# Lamp3 – Lysosome-associated membrane glycoprotein 3, Rattus norvegicus [Q5XI99]

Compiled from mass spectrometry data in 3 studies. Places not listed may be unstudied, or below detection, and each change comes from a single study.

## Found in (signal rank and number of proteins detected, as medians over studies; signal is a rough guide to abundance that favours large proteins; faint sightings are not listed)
lung: rank 1400 of 5100 (3 studies, 740 to 2200)

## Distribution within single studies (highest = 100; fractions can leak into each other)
lung 100

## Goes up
lung tissue of rats; 24 h after oleic acid vs before treatment: 1.8x (n=3)

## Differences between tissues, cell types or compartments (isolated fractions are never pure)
Rattus norvegicus; kidney vs lung: quantified only in lung (n=8, technical repeats)
Rattus norvegicus; lung vs kidney: quantified only in lung (n=4)